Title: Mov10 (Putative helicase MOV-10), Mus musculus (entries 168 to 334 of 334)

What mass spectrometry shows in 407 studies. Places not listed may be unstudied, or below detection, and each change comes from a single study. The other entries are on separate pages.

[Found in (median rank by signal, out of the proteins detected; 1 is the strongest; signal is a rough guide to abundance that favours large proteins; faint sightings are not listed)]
peritoneal macrophages; rank 4100 of 6800 (1 study)
mast cells; rank 4100 of 6600 (1 study)
hippocampus; rank 3900 of 5800 (1 study)
diaphragm; rank 4000 of 6100 (1 study)
neuroblastoma tumor; rank 4700 of 8200 (2 studies, 3500 to 5800)
brown adipose tissue; rank 4600 of 7900 (1 study)
skeletal muscle; rank 4500 of 7500 (2 studies, 3400 to 5700)
thoracic aorta; rank 5000 of 7900 (1 study)
primary neurons; rank 6200 of 9200 (1 study)

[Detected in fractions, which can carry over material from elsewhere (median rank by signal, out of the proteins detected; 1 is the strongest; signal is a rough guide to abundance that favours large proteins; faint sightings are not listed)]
T-cell blasts, exosomes; rank 100 of 3100 (1 study)
testis, 80S ribosomes; rank 71 of 1300 (1 study)
HCA1 hepatocellular carcinoma cells, extracellular vesicles; rank 70 of 560 (1 study)
4T1 cells, microvesicles; rank 68 of 460 (1 study)
dermal microvascular endothelial cells, extracellular vesicles; rank 190 of 3300 (1 study)
pluripotent stem cells, chromatin; rank 250 of 5600 (1 study)
B16-F10 cells, protein aggregates; rank 150 of 1400 (1 study)
embryonic stem cells, mitotic chromosomes; rank 250 of 3100 (1 study)
B16-F10 cells, extracellular vesicles; rank 220 of 1500 (1 study)
pancreatic cancer cells, culture medium; rank 340 of 2800 (1 study)
embryonic stem cells, ribosome pellet; rank 210 of 730 (1 study)
macrophages, ribosomes; rank 300 of 1400 (1 study)
RAW264.7 cells, exosomes; rank 220 of 790 (1 study)
B16-F1 cells, extracellular vesicles; rank 320 of 1500 (1 study)
GT1-7 cells, mitochondria; rank 590 of 3400 (1 study)
iKras PDAC cells, RNA-bound proteins (OOPS interface); rank 480 of 2200 (1 study)
induced regulatory T cells, cell surface; rank 520 of 2400 (1 study)
stem cells, chromatin; rank 720 of 4300 (1 study)
embryonic stem cells, nucleus; rank 870 of 5400 (2 studies, 660 to 1100)
E0771 LM2 cells, plasma membrane; rank 690 of 3300 (1 study)
brain endothelial cells, extracellular vesicles; rank 850 of 4900 (1 study)
neocortex, polysomes; rank 570 of 2000 (1 study)
pancreas, soluble fraction; rank 820 of 4000 (1 study)
embryonic stem cells, chromatin; rank 780 of 3500 (2 studies, 710 to 850)
liver, post-nuclear supernatant; rank 830 of 3800 (1 study)
intestinal organoids, mitochondria; rank 730 of 2700 (1 study)
J774 macrophages, light membranes; rank 780 of 3100 (1 study)
epiblast stem cells, chromatin; rank 940 of 4000 (1 study)
T-cell blasts, T-cell immunological synaptosomes; rank 920 of 3300 (1 study)
bone marrow, cytoplasm; rank 1600 of 8000 (1 study)
primary myoblasts, cytoplasm; rank 1100 of 3800 (1 study)
small intestinal epithelial cells, cytosol; rank 1300 of 4900 (1 study)
liver, cytoplasm; rank 1500 of 6600 (1 study)
gonadal white adipocytes, culture medium; rank 1700 of 6900 (1 study)

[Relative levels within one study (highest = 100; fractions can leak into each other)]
liver 100, kidney 51, brain 34
BV-2 cells 100, cultured microglia 48, microglia 7
liver 100, kidney 64, brain 25
small intestine 100, liver 85, gonadal adipose tissue 71, brain 71, down to heart 40
fractions of 4T1 cells: large extracellular vesicles 100, small extracellular vesicles 91, 2800 g pellet 90, blebbisomes 24, down to motile vesicles 20

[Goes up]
primary B cells from mouse lymph nodes, activated in culture | LPS + IL-4 stimulation vs naive | 5-fold (n=3)
primary B cells from mouse lymph nodes | MYCi361 vs untreated, both activated | 1.8-fold (n=3)
CD19+ B cells sorted from lymph nodes of adult C57BL/6 mice | LPS and IL-4 (24 h) vs naive | 3.3-fold (n=3)
B cells purified from lymph nodes of adult C57BL/6 mice | anti-CD40 + IL-4 (40 h) vs naive | 2.1-fold (n=3)
single pre-implantation mouse embryos | mTOR inhibitor (2 days) vs normal E4.5 | 2.1-fold (n=5)
single pre-implantation mouse embryos | mTOR inhibitor (5 days) vs normal E4.5 | 2.7-fold (n=4)
membrane fraction of bone marrow cells from INR leukemic mice co-cultured with bone marrow endothelial cells | Compound 27 Elovl1 inhibitor (7 days) vs vehicle | 1.6-fold (n=3)
bone marrow-derived macrophages from mice | LPS (48 h) vs untreated, wild type | 2.7-fold (n=3)
bone marrow-derived macrophages differentiated in vitro with M-CSF from C57BL/6J mice | LPS (10 ng/ml, 24 h) vs untreated | 1.7-fold (n=4)
sorted CD45-intermediate B220-intermediate IgM-negative pro- and pre-B cell precursors from bone marrow of mice | leukemia with homozygous mutant IL7R vs control pro/pre-B cells | 2.5-fold (n=3)
C2C12 mouse myotubes | T-cadherin siRNA vs control siRNA | 1.5-fold (n=4)
CD8+ T cells from wild-type mice | CD3/CD28 stimulation for 48 h vs not stimulated, Foxk1 knockout | 1.5-fold (n=4)
immortalized mouse embryonic fibroblasts | Clpp knockout vs control, both with non-targeting siRNA | 1.5-fold (n=3)
NP-40 soluble fraction of left ventricles of 14-17 week old mice | Rbm20 P635L knock-in vs wild type | 1.8-fold (n=6)
NP-40 soluble fraction of left ventricles of 14-17 week old mice | Rbm20 R636Q knock-in vs wild type | 1.9-fold (n=6)
neutrophils differentiated from mouse Hoxb8 cells for 4 days vs mouse Hoxb8 cell-derived progenitors, before differentiation | day 4 neutrophils vs day 0 progenitors, control cells | 4.4-fold (n=3)
immortalized adult-derived mouse microglial (IMG) cells | LPS (24 h) vs untreated, in wild type cells | 2.4-fold (n=3)
immortalized adult-derived mouse microglial (IMG) cells | LPS (24 h) vs untreated, in Kdm5b knockout cells | 1.9-fold (n=3)
mini-gut organoids grown from mouse Lgr5+ intestinal stem cells in Matrigel | differentiated enterocyte-like state (Wnt inhibition with IWP-2) vs crypt-like state (Wnt stimulation with CHIR99021) | 6.4-fold (n=3)
mini-gut organoids grown in Matrigel from mouse Lgr5+ intestinal stem cells | differentiated (Wnt inhibition, IWP-2) vs crypt-like (Wnt stimulation, CHIR99021) | 6.7-fold (n=3)
Lin-negative leukemia stem cells sorted from spleens of leukemic mice | Slc6a6 (TauT) knockout vs wild type | 2.1-fold (n=5)
mitochondria isolated from liver of adult C3H/HeJ mice | DEN-induced tumor vs saline-treated liver | 2-fold (n=8)
mitochondria isolated from liver of adult C3H/HeJ mice | DEN-induced tumor vs nontumor tissue of DEN-treated mice | 5.3-fold (n=9)
mouse lung tumor-derived cells expressing Eml4-Alk variant 3 | lorlatinib vs DMSO | 4.1-fold (n=4)
mouse macrophages in culture | Neisseria OMVs (50 µg/mL, 24 h) vs PBS | 3-fold (n=3)
macrophages differentiated in culture from mouse Hoxb8 progenitors with M-CSF | LPS (100 ng/ml, 24 h) vs untrained | 3.9-fold (n=4)
macrophages differentiated in culture from mouse Hoxb8 progenitors with M-CSF | poly(I:C) (10 µg/ml, 24 h) vs untrained | 4.4-fold (n=4)
cultured primary mouse mast cells | IgE and IL-4 vs untreated | 1.5-fold (n=4)
cultured primary mouse mast cells | IgE, IL-4 and IL-33 vs untreated | 1.7-fold (n=4)
CD11b-positive microglia isolated from cerebrum of mice | APP NL-G-F knock-in vs wild type, 12 months old | 2.7-fold (n=3)
oocyte-like cells (mini-oocytes) induced in culture from mouse embryonic stem cells vs fully grown oocytes collected from ovaries of mice | 8F mini-oocytes (day 21) vs in vivo fully grown oocytes | 5.4-fold (n=3)
MutuDC dendritic cell line from mouse | CpG vs mock | 2.9-fold (n=3)
neural stem cells differentiated in culture from mouse E14 embryonic stem cells | Mettl9 knockout vs wild type | 1.7-fold (n=3)
mouse RAW264.7 macrophage cell line | IFN-γ and LPS (24 h) vs untreated | 5.6-fold (n=3, technical repeats)
phagosomes isolated from RAW264.7 mouse macrophages | IFN-γ activation vs resting | 4.1-fold (n=3)
RAW264.7-Dox-Cas9 mouse macrophage cells with Cas9 induced by doxycycline | LPS vs untreated, in ROSA control knockout cells | 2.2-fold (n=3)
sorted male germ cells from mouse testis | round spermatids vs late diplotene spermatocytes | 7.9-fold (n=3)
small intestinal crypts of young mice | dietary restriction vs ad libitum feeding | 1.9-fold (n=4)

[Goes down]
secreted proteins in concentrated culture supernatant of mouse 9091 pancreatic cancer cells | trametinib plus nintedanib (7 days) vs untreated | 1.8-fold (n=3)
primary B cells from mouse lymph nodes | activated vs naive | 19-fold (n=3)
B cells purified from lymph nodes of adult C57BL/6 mice | anti-IgM (40 h) vs naive | 2.2-fold (n=3)
single pre-implantation mouse embryos | FOXO inhibitor vs none, both under mTOR inhibitor for 2 days | 1.7-fold (n=5)
single pre-implantation mouse embryos | FOXO inhibitor vs none, both under mTOR inhibitor for 5 days | 1.8-fold (n=4)
mouse C3H10T1/2 cells | Acly shRNA knockdown vs control | 2.8-fold (n=3)
primary CD4+ T cells from mice transduced with an empty vector | CD3/CD28 activation for 24 h vs non-stimulated, empty vector | 1.9-fold (n=4)
primary CD4+ T cells from mice transduced with an empty vector | CD3/CD28 activation for 48 h vs non-stimulated, empty vector | 2.9-fold (n=4)
EpCAM+ colonic epithelial cells sorted from distal colon of C57BL/6 mice | CRM12 C. rodentium-attached cells (6 dpi) vs uninfected | 1.5-fold (n=3)
cultured mouse cells with mutant ZNG1 vs cultured mouse cells with wild-type ZNG1 | ZNG1 mutant vs wild type, both with Beng50 | quantified only in WT Beng50 (n=4)
mouse embryonic fibroblasts and early iPSC colonies during reprogramming with Yamanaka factors | CYLD-deficient vs wild-type, day 4 of reprogramming | 1.8-fold (n=3)
mouse embryonic stem cells (E14TG2a) differentiated towards epiblast-like cells | 48 h of epiblast-like cell induction vs untreated | 2.6-fold (n=4)
mouse embryonic stem cells (E14TG2a) differentiated towards epiblast-like cells | 72 h of epiblast-like cell induction vs untreated | 5-fold (n=4)
mouse E14Tg2a embryonic stem cells | serum/LIF steady state vs 2iL ground state | 1.9-fold (n=3)
mouse E14Tg2a embryonic stem cells | epiblast-like stem cells (72 h) vs 2iL ground state | 1.8-fold (n=3)
mouse E14Tg2a embryonic stem cells | 2iL to serum/LIF for 1 day vs 2iL | 1.7-fold (n=3)
mouse E14Tg2a embryonic stem cells | 2iL to serum/LIF for 3 days vs 2iL | 1.8-fold (n=3)
mouse E14Tg2a embryonic stem cells | 2iL to serum/LIF for 7 days vs 2iL | 1.6-fold (n=3)
ribosome-associated proteins enriched by RAPIDASH from mouse E14 embryonic stem cells vs ribosome-containing sucrose cushion pellet from mouse E14 embryonic stem cells | RAPIDASH eluate vs sucrose cushion pellet | 1.3-fold (n=3)
epiblast-like cells differentiated for 48 h from mouse J1 embryonic stem cells vs naive mouse J1 embryonic stem cells cultured in 2i/LIF | epiblast-like cells (48 h differentiation) vs naive embryonic stem cells, both wild type | 4-fold (n=3)
mouse embryonic stem cell-derived gastruloids | 48 h vs 0 h | 2.1-fold (n=3)
mouse embryonic stem cell-derived gastruloids | 72 h vs 0 h | 4.3-fold (n=3)
mouse embryonic stem cell-derived gastruloids | 96 h vs 0 h | 3.7-fold (n=3)
mouse embryonic stem cell-derived gastruloids | 120 h vs 0 h | 3.3-fold (n=3)
immortalized bone-marrow-derived macrophages from mice | transfected Kdo2-lipid A (1 ng/mL, 24 h) vs untreated | 1.6-fold (n=3)
kidney of C57BL/6J mice | 4 weeks vs 1 week of age | 2.1-fold (n=10)
extracellular vesicles secreted from mouse liver | high-fat diet steatosis vs control diet | 1.8-fold (n=10)
liver of C57BL/6J mice | 4 weeks vs 1 week of age | 2.2-fold (n=10)
mouse MBEC4 brain microvascular endothelial cells | low arginine vs normal arginine medium, both with GCN2iB | 1.5-fold (n=3)
matrix vesicles isolated from extracellular matrix of MC3T3-E1 mouse osteoblast cultures | day 21 vs day 7 of osteogenic differentiation | 1.4-fold (n=3)
mouse MH22a hepatoma cells | tirapazamine-resistant subline (kept in 5 µM tirapazamine) vs parental line | 1.3-fold (n=3)
naive CD4+ T cells purified from spleens of mice | 24 h activation with anti-CD3/CD28 vs resting, young mice | 2.7-fold (n=3)
polysome fraction from neocortex of CD-1 mice | E17 vs E15.5 | 2.5-fold (n=3)
mouse NIH-3T3 fibroblasts | valinomycin vs vehicle | 2-fold (n=3)
sorted male germ cells from mouse testis | early diplotene vs late pachytene spermatocytes | 4.1-fold (n=3)
splenic B cells from adult C57BL/6J mice | fluvastatin pre-treatment vs none, both LPS + IL-4 in normal medium | 1.6-fold (n=4)
splenic B cells from adult C57BL/6J mice | fluvastatin pre-treatment vs none, both LPS + IL-4 in cholesterol-free medium | 2.4-fold (n=4)
visceral white adipose tissue of adult male C57BL/6 mice | high-fat diet in low responders vs control diet | 3-fold (n=6)

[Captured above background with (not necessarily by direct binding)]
RNA-bound peptides from brain cells of 12-week-old wild-type and R6/2 Huntington's disease model mice | UV cross-linked vs non-cross-linked, wild type | quantified only in WT UV (n=5)
RNA-bound peptides from brain cells of 12-week-old wild-type and R6/2 Huntington's disease model mice | UV cross-linked vs non-cross-linked, R6/2 model | quantified only in HD UV (n=5)
affinity pull-downs from cultured mouse cells | FUS pull-down vs control pull-down | 6.6-fold (n=4)
anti-GFP pull-downs from nuclear extracts of mouse E14 embryonic stem cells | Mta2-GFP pull-down vs untagged control pull-down | quantified only in Mta2 bait (n=3, technical repeats)
anti-FLAG pull-downs from Eif4a2-knockout mouse embryonic stem cells | FLAG-Eif4a2 isoform 1 pull-down vs empty FLAG vector | 130-fold (n=3)
anti-FLAG pull-downs from Eif4a2-knockout mouse embryonic stem cells | FLAG-Eif4a2 PTC pull-down vs empty FLAG vector | 7.3-fold (n=3)
anti-ARID1A pull-downs from mouse embryonic stem cells vs anti-rabbit IgG pull-downs from mouse embryonic stem cells | anti-ARID1A pull-down vs rabbit IgG control | 3.5-fold (n=3)
TRAP eluates from hearts of RiboTag mice | HA ribosome pull-down vs control without HA, after transverse aortic constriction | 2.3-fold (n=4)
chromatin immunoprecipitates from formaldehyde-crosslinked lung of C57BL/6N mice | HOXA5 pull-down vs IgG control | quantified only in HOXA5 (n=4)
oligo-dT pull-downs of mRNA-bound proteins from mouse mIMCD-3 cells | UV-crosslinked vs non-crosslinked oligo-dT pull-down, normoxia | 2.7-fold (n=4)
oligo-dT pull-downs of mRNA-bound proteins from mouse mIMCD-3 cells | UV-crosslinked vs non-crosslinked oligo-dT pull-down, hypoxia | 4-fold (n=3)
co-immunoprecipitations from mouse N2A cells expressing HA-tagged human SFPQ variants or empty vector | wild-type SFPQ pull-down vs empty vector | 5.9-fold (n=4)
co-immunoprecipitations from mouse N2A cells expressing HA-tagged human SFPQ variants or empty vector | altSFPQ pull-down vs empty vector | 6.8-fold (n=4)
co-immunoprecipitations from mouse N2A cells expressing HA-tagged human SFPQ variants or empty vector | NLS-truncated SFPQ pull-down vs empty vector | 6.2-fold (n=4)
co-immunoprecipitations from mouse N2A cells expressing HA-tagged human SFPQ variants or empty vector | wild-type SFPQ pull-down vs empty vector, both under oxidative stress | 5-fold (n=4); this study has 2 more such comparisons
nucleic acid affinity pull-downs from lysates of mouse RAW 264.7 macrophages | 5' triphosphate ssRNA vs 5' hydroxyl ssRNA | 16-fold (n=4)
nucleic acid affinity pull-downs from lysates of mouse RAW 264.7 macrophages | 5' triphosphate dsRNA vs 5' hydroxyl dsRNA | 5.9-fold (n=4)
nucleic acid affinity pull-downs from lysates of mouse RAW 264.7 macrophages | 5' cap0 dsRNA vs 5' hydroxyl dsRNA | 2.1-fold (n=4)
streptavidin pull-downs of biotinylated proteins from mouse RAW264.7 macrophage cells expressing TurboID | TurboID-TTP pull-down vs TurboID alone, both after LPS for 4 h | 2-fold (n=3)

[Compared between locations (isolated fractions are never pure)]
extracellular vesicles from mouse 4T1 breast cancer cells | MoVes vs small EVs | 4.1-fold lower (n=3)
extracellular vesicles from mouse 4T1 breast cancer cells | MoVes vs large EVs | 5.8-fold lower (n=3)
Mus musculus | brain capillary fraction vs whole brain lysate | 3.7-fold higher (n=4)
FACS-sorted cells from mouse embryonic stem cell-derived gastruloids | BFP-positive vs reporter-negative cells | 14-fold higher (n=3)
FACS-sorted cells from mouse embryonic stem cell-derived gastruloids | GFP-positive vs reporter-negative cells | 2.9-fold higher (n=3)
FACS-sorted cells from mouse embryonic stem cell-derived gastruloids | RFP-positive vs reporter-negative cells | 4.5-fold higher (n=3)
Mus musculus | kidney vs brain | 1.5-fold higher (n=2)
Mus musculus | kidney vs brain | 2.5-fold higher (n=2)
Mus musculus nuclear extract | kidney vs liver, ZT4 | 3.2-fold lower (n=3)
Mus musculus nuclear extract | kidney vs liver, ZT7 | 3.2-fold lower (n=3)
hepatocytes sorted by CD73 and E-cadherin from mouse liver | lobule layer 8 vs lobule layer 1 | 2.5-fold higher (n=5)
Mus musculus | liver vs brain | 3-fold higher (n=2)
Mus musculus | liver vs brain | 3.9-fold higher (n=2)
Mus musculus nuclear extract | lung vs liver, ZT7 | 6.2-fold lower (n=3)
Mus musculus | pDC vs cDC2 | 5.1-fold lower (n=4)
Mus musculus | podocytes vs endothelial cells | 1.8-fold higher (n=5)
Mus musculus T-cell blasts | TIS vs parental cell lysate | 5.4-fold lower (n=3)
Mus musculus T-cell blasts | exosomes vs parental cell lysate | 5.9-fold higher (n=3)

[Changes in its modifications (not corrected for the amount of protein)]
S266 phosphorylation (P23249): liver of mice | long-acting glucagon analogue vs vehicle, chow diet | 7.3-fold higher (n=4)
S970 phosphorylation (P23249): mouse Ba/F3 pro-B cells expressing JAK2 | JAK2 V617F vs wild-type JAK2, both untreated | quantified only in V617F untreated (n=4)
S970 phosphorylation (P23249): mouse Ba/F3 pro-B cells expressing JAK2 | EPO vs untreated, wild-type JAK2 | quantified only in WT EPO (n=4)
S970 phosphorylation (P23249): ULK1/ULK2 double knockout mouse embryonic fibroblasts | HBSS starvation (1 h) vs fed DMEM, in ULK1-re-expressing cells | 2.1-fold higher (n=5)
S970 phosphorylation (P23249): mouse embryonic stem cells (E14TG2a) differentiated towards epiblast-like cells | 72 h of epiblast-like cell induction vs untreated | 3.7-fold lower (n=4)
S970 phosphorylation (P23249): mouse mammary tumour cells with a conditional p38a (Mapk14) allele, SILAC-labelled cultures, phosphopeptide-enriched | p38a deletion (4-hydroxytamoxifen) vs ethanol vehicle | 1.8-fold higher (n=7)